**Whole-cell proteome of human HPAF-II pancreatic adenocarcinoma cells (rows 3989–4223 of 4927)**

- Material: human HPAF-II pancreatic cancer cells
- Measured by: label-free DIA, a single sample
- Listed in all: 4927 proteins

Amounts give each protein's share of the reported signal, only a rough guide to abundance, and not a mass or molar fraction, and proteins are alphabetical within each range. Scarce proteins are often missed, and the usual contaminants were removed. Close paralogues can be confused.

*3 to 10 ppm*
gene_name,description
ABHD16A,Phosphatidylserine lipase ABHD16A
ABT1,Activator of basal transcription 1
ACADSB,"Short/branched chain specific acyl-CoA dehydrogenase, mitochondrial"
AGA,N(4)-(beta-N-acetylglucosaminyl)-L-asparaginase
AGO1,Protein argonaute-1
AGPAT1,1-acyl-sn-glycerol-3-phosphate acyltransferase alpha
AK6,Adenylate kinase isoenzyme 6
AKT1S1,Proline-rich AKT1 substrate 1
AKT2,RAC-beta serine/threonine-protein kinase
ARFRP1,ADP-ribosylation factor-related protein 1
ARHGEF2,Rho guanine nucleotide exchange factor 2
ARL2BP,ADP-ribosylation factor-like protein 2-binding protein
ARL8A,ADP-ribosylation factor-like protein 8A
ARMH3,Armadillo-like helical domain-containing protein 3
ASDURF,ASNSD1 upstream open reading frame protein
ASF1A,Histone chaperone ASF1A
ATAD3B,ATPase family AAA domain-containing protein 3B
ATP8B1,Phospholipid-transporting ATPase IC
B3GAT3,Galactosylgalactosylxylosylprotein 3-beta-glucuronosyltransferase 3
BACC1,BPTF-associated chromatin complex component 1
BAD,Bcl2-associated agonist of cell death
BCR,Breakpoint cluster region protein
BRAP,BRCA1-associated protein
BSDC1,BSD domain-containing protein 1
BUD13,BUD13 homolog
BUD23,18S rRNA (guanine-N(7))-methyltransferase
CCDC137,Coiled-coil domain-containing protein 137
CCDC59,Thyroid transcription factor 1-associated protein 26
CCDC9,Coiled-coil domain-containing protein 9
CDK4,Cyclin-dependent kinase 4
CDK5,Cyclin-dependent kinase 5
CEMIP2,Cell surface hyaluronidase CEMIP2
CHCHD6,MICOS complex subunit MIC25
CHD2,Chromodomain-helicase-DNA-binding protein 2
CIP2A,Protein CIP2A
CLP1,Polyribonucleotide 5'-hydroxyl-kinase Clp1
CMC4,Cx9C motif-containing protein 4
CMSS1,Protein CMSS1
CNN3,Calponin-3
CNOT10,CCR4-NOT transcription complex subunit 10
CNOT11,CCR4-NOT transcription complex subunit 11
COIL,Coilin
COL1A2,Collagen alpha-2(I) chain
COMMD4,COMM domain-containing protein 4
COMMD7,COMM domain-containing protein 7
COMMD8,COMM domain-containing protein 8
COMMD9,COMM domain-containing protein 9
COQ7,"NADPH-dependent 3-demethoxyubiquinone 3-hydroxylase, mitochondrial"
COX11,"Cytochrome c oxidase assembly protein COX11, mitochondrial"
CTSS,Cathepsin S
DAXX,Death domain-associated protein 6
DCAF1,DDB1- and CUL4-associated factor 1
DDB2,DNA damage-binding protein 2
DDHD2,Triacylglycerol hydrolase DDHD2
DDX51,ATP-dependent RNA helicase DDX51
DEGS1,Sphingolipid delta(4)-desaturase DES1
DNAJC1,DnaJ homolog subfamily C member 1
DOCK11,Dedicator of cytokinesis protein 11
DOCK9,Dedicator of cytokinesis protein 9
EARS2,"Nondiscriminating glutamyl-tRNA synthetase EARS2, mitochondrial"
EDC3,Enhancer of mRNA-decapping protein 3
EEPD1,Endonuclease/exonuclease/phosphatase family domain-containing protein 1
EFNB2,Ephrin-B2
EIF2D,Eukaryotic translation initiation factor 2D
EPDR1,Mammalian ependymin-related protein 1
EPN1,Epsin-1
EREG,Proepiregulin
F2RL1,Proteinase-activated receptor 2
FBXO30,F-box only protein 30
FHIP2A,FHF complex subunit HOOK interacting protein 2A
FKBP11,Peptidyl-prolyl cis-trans isomerase FKBP11
FNBP1L,Formin-binding protein 1-like
FNBP4,Formin-binding protein 4
FOSL2,Fos-related antigen 2
FRA10AC1,Protein FRA10AC1
FRMPD3,FERM and PDZ domain-containing protein 3
FTL,Ferritin light chain
GALNT4,Polypeptide N-acetylgalactosaminyltransferase 4
GAN,Gigaxonin
GCAT,"2-amino-3-ketobutyrate coenzyme A ligase, mitochondrial"
GCC1,GRIP and coiled-coil domain-containing protein 1
GDAP1,Ganglioside-induced differentiation-associated protein 1
GLRX,Glutaredoxin-1
GLUL,Glutamine synthetase
GNPAT,Dihydroxyacetone phosphate acyltransferase
GNPDA2,Glucosamine-6-phosphate deaminase 2
GPATCH8,G patch domain-containing protein 8
GPSM1,G-protein-signaling modulator 1
GTF2H1,General transcription factor IIH subunit 1
HDDC2,5'-deoxynucleotidase HDDC2
HIRIP3,HIRA-interacting protein 3
HMMR,Hyaluronan mediated motility receptor
HOXB4,Homeobox protein Hox-B4
HSDL1,Inactive hydroxysteroid dehydrogenase-like protein 1
HSPA13,Heat shock 70 kDa protein 13
HTRA2,"Serine protease HTRA2, mitochondrial"
ICAM1,Intercellular adhesion molecule 1
IMP4,U3 small nucleolar ribonucleoprotein protein IMP4
JUND,Transcription factor JunD
KIF1A,Kinesin-like protein KIF1A
KLHDC4,Kelch domain-containing protein 4
LDLR,Low-density lipoprotein receptor
LENG8,Leukocyte receptor cluster member 8
LRRC15,Leucine-rich repeat-containing protein 15
LRRC20,Leucine-rich repeat-containing protein 20
LRRC8A,Volume-regulated anion channel subunit LRRC8A
LSM14B,Protein LSM14 homolog B
LZTFL1,Leucine zipper transcription factor-like protein 1
MAN1B1,"Endoplasmic reticulum mannosyl-oligosaccharide 1,2-alpha-mannosidase"
MAPK9,Mitogen-activated protein kinase 9
MARK3,MAP/microtubule affinity-regulating kinase 3
MAX,Protein max
MED23,Mediator of RNA polymerase II transcription subunit 23
METTL16,RNA N(6)-adenosine-methyltransferase METTL16
MICAL3,[F-actin]-monooxygenase MICAL3
MIPEP,Mitochondrial intermediate peptidase
MIS12,Protein MIS12 homolog
MLF2,Myeloid leukemia factor 2
MLLT1,Protein ENL
MLST8,Target of rapamycin complex subunit LST8
MMAA,"Methylmalonic aciduria type A protein, mitochondrial"
MME,Neprilysin
MOB2,MOB kinase activator 2
MRPS11,Small ribosomal subunit protein uS11m
MT-CO3,Cytochrome c oxidase subunit 3
MT2A,Metallothionein-2
MTFR1,Mitochondrial fission regulator 1
MTG1,Mitochondrial ribosome-associated GTPase 1
MTMR1,Phosphatidylinositol-3-phosphate phosphatase MTMR1
NAA30,N-alpha-acetyltransferase 30
NAXD,ATP-dependent (S)-NAD(P)H-hydrate dehydratase
NCAPD3,Condensin-2 complex subunit D3
NFAT5,Nuclear factor of activated T-cells 5
NFU1,"NFU1 iron-sulfur cluster scaffold homolog, mitochondrial"
NGEF,Ephexin-1
NPEPL1,Probable aminopeptidase NPEPL1
NR2C2AP,Nuclear receptor 2C2-associated protein
NSUN4,5-cytosine rRNA methyltransferase NSUN4
NUBP2,Cytosolic Fe-S cluster assembly factor NUBP2
NUBPL,Iron-sulfur cluster transfer protein NUBPL
NUDT16L1,Tudor-interacting repair regulator protein
NUDT2,Bis(5'-nucleosyl)-tetraphosphatase [asymmetrical]
NUDT3,Diphosphoinositol polyphosphate phosphohydrolase 1
NXT1,NTF2-related export protein 1
OARD1,ADP-ribose glycohydrolase OARD1
ORC3,Origin recognition complex subunit 3
ORMDL1,ORM1-like protein 1
OSBPL10,Oxysterol-binding protein-related protein 10
OXLD1,Oxidoreductase-like domain-containing protein 1
P3H1,Prolyl 3-hydroxylase 1
PCGF2,Polycomb group RING finger protein 2
PDLIM4,PDZ and LIM domain protein 4
PECR,Peroxisomal trans-2-enoyl-CoA reductase
PGM2L1,"Glucose 1,6-bisphosphate synthase"
PHKG2,"Phosphorylase b kinase gamma catalytic chain, liver/testis isoform"
PIGU,GPI-anchor transamidase component PIGU
PNPLA2,Patatin-like phospholipase domain-containing protein 2
POGLUT1,Protein O-glucosyltransferase 1
POLA2,DNA polymerase alpha subunit B
POLB,DNA polymerase beta
POLR1G,DNA-directed RNA polymerase I subunit RPA34
POLR2C,DNA-directed RNA polymerase II subunit RPB3
POLR2F,"DNA-directed RNA polymerases I, II, and III subunit RPABC2"
POLRMT,"DNA-directed RNA polymerase, mitochondrial"
PPIAL4A,Peptidyl-prolyl cis-trans isomerase A-like 4A
PPP2R5E,Serine/threonine-protein phosphatase 2A 56 kDa regulatory subunit epsilon isoform
PRAF2,PRA1 family protein 2
PRCC,Proline-rich protein PRCC
PTPN9,Tyrosine-protein phosphatase non-receptor type 9
PUM2,Pumilio homolog 2
PVR,Poliovirus receptor
QTRT1,Queuine tRNA-ribosyltransferase catalytic subunit 1
RAB27A,Ras-related protein Rab-27A
RAB4A,Ras-related protein Rab-4A
RABEP1,Rab GTPase-binding effector protein 1
RABEPK,Rab9 effector protein with kelch motifs
RAD1,Cell cycle checkpoint protein RAD1
RANBP9,Ran-binding protein 9
RBMS1,"RNA-binding motif, single-stranded-interacting protein 1"
RBMXL1,"RNA binding motif protein, X-linked-like-1"
RCN3,Reticulocalbin-3
RIN1,Ras and Rab interactor 1
RLIG1,RNA ligase 1
RPUSD2,Pseudouridylate synthase RPUSD2
RTN4IP1,"NAD(P)H oxidoreductase RTN4IP1, mitochondrial"
RUSF1,RUS family member 1
S100A3,Protein S100-A3
SCAF8,SR-related and CTD-associated factor 8
SCLY,Selenocysteine lyase
SGPP1,Sphingosine-1-phosphate phosphatase 1
SLC25A15,Mitochondrial ornithine transporter 1
SLC35F2,Solute carrier family 35 member F2
SLC38A10,Solute carrier family 38 member 10
SMIM20,Small integral membrane protein 20
SNX15,Sorting nexin-15
SNX4,Sorting nexin-4
SORBS3,Vinexin
SPATS2,Spermatogenesis-associated serine-rich protein 2
STAT5B,Signal transducer and activator of transcription 5B
STAU2,Double-stranded RNA-binding protein Staufen homolog 2
SUGP1,SURP and G-patch domain-containing protein 1
SYNJ2,Synaptojanin-2
TAB1,TGF-beta-activated kinase 1 and MAP3K7-binding protein 1
TAF10,Transcription initiation factor TFIID subunit 10
TAMM41,"Phosphatidate cytidylyltransferase, mitochondrial"
TARS2,"Threonine--tRNA ligase, mitochondrial"
TASOR,Protein TASOR
TBC1D4,TBC1 domain family member 4
TCP11L2,T-complex protein 11-like protein 2
TIA1,Cytotoxic granule associated RNA binding protein TIA1
TM7SF2,Delta(14)-sterol reductase TM7SF2
TMEM223,Transmembrane protein 223
TMLHE,"Trimethyllysine dioxygenase, mitochondrial"
TMPPE,Transmembrane protein with metallophosphoesterase domain
TOM1L2,TOM1-like protein 2
TRABD,TraB domain-containing protein
TRIM21,E3 ubiquitin-protein ligase TRIM21
TTC9,Tetratricopeptide repeat protein 9A
TTI1,TELO2-interacting protein 1 homolog
TUBB2A,Tubulin beta-2A chain
UBE2T,Ubiquitin-conjugating enzyme E2 T
USP22,Ubiquitin carboxyl-terminal hydrolase 22
UXS1,UDP-glucuronic acid decarboxylase 1
VPS26C,Vacuolar protein sorting-associated protein 26C
VWA8,von Willebrand factor A domain-containing protein 8
XPNPEP3,Xaa-Pro aminopeptidase 3
XRN1,5'-3' exoribonuclease 1
YPEL5,Protein yippee-like 5
ZBTB8OS,Protein archease
ZC3H13,Zinc finger CCCH domain-containing protein 13
ZC3HC1,Zinc finger C3HC-type protein 1
ZMYND11,Zinc finger MYND domain-containing protein 11
ZNF346,Zinc finger protein 346
ZNF384,Zinc finger protein 384
ZWILCH,Protein zwilch homolog